Title: DRG2 (Developmentally regulated GTP binding protein 2), Chlorocebus sabaeus

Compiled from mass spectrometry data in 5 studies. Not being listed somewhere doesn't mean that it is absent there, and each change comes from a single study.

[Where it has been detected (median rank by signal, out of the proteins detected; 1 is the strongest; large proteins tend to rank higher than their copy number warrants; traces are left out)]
Vero E6 cells (Chlorocebus sabaeus with Severe acute respiratory syndrome coronavirus 2)	#950 of 4300 (4 studies, 870 to 1600)
Vero E6 cells	#1200 of 5100 (2 studies, 1100 to 1200)
COS-7 cells	#2000 of 7900 (1 study)